# Ykt6, LD34211p, Drosophila melanogaster

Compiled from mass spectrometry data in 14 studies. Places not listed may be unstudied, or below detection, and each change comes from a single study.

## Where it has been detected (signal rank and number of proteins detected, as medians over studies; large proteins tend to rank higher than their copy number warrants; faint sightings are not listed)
• S2R+ cells; rank 890 of 4200 (1 study)
• prepupa; rank 1100 of 6900 (1 study)
• head; rank 1200 of 5100 (2 studies, 760 to 1700)
• whole body; rank 1500 of 4900 (2 studies, 1300 to 1700)
• larva; rank 1600 of 5100 (2 studies, 1300 to 1800)
• S2 cells; rank 920 of 1400 (1 study)
• testis; rank 2600 of 5700 (1 study)

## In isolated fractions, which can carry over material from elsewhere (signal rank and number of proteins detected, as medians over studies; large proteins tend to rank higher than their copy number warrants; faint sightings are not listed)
• S2 cells, lipid droplets; rank 290 of 4100 (1 study)
• L2-4 cells, membranes; rank 780 of 3900 (1 study)
• L2-4 cells, cytoplasm; rank 720 of 3300 (1 study)
• L2-4 cells, final pellet; rank 760 of 3300 (1 study)
• L2-4 cells, soluble nuclear extract; rank 920 of 3800 (1 study)

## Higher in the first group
• Drosophila melanogaster prepupae; Lsp2 knockdown vs control: 2.5-fold (n=6)

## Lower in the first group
• fat body of third instar Drosophila melanogaster larvae; POLγ exonuclease-deficient mtDNA mutator vs tamas wild-type control: 1.6-fold (n=4)

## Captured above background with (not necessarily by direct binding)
• NeutrAvidin pull-downs of biotinylated proteins from fat body of Drosophila melanogaster larvae 0 h after wing imaginal disc ablation; cytosolic V5-TurboID vs lacZ without TurboID: quantified only in cytosolic V5-TurboID (n=3)
• NeutrAvidin pull-downs of biotinylated proteins from fat body of non-ablated Drosophila melanogaster larvae, sampled at the 0 h time point; cytosolic V5-TurboID vs lacZ without TurboID: quantified only in cytosolic V5-TurboID (n=3)
• DNA pull-downs of in vitro assembled chromatin from Drosophila melanogaster embryo extract incubated with adult head nuclear extract; meta-loop anchor L34_A39 DNA vs control DNA pull-down: 2.4-fold (n=3)
• streptavidin pull-downs of biotinylated proteins from flies with pan-neuronal expression of TurboID-Rab2; active TurboID-Rab2 Q65L vs inactive TurboID-Rab2 S20N: 3.9-fold (n=4)

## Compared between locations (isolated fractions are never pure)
• Drosophila melanogaster; jump muscle vs flight muscle: 1.4-fold higher (n=2)